## CAH3 (Carbonic anhydrase), Chlamydomonas reinhardtii

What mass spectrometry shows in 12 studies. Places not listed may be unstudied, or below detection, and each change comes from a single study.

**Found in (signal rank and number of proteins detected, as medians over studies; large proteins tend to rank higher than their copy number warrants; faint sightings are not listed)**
- cultured cells: rank 640 of 1900 (10 studies, middle half 530 to 740)

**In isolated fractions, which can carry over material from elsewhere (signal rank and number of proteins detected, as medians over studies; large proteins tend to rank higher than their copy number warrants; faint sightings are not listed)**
- cultured cells, membranes: rank 490 of 1800 (1 study)
- cultured cells, thylakoids: rank 570 of 2200 (1 study)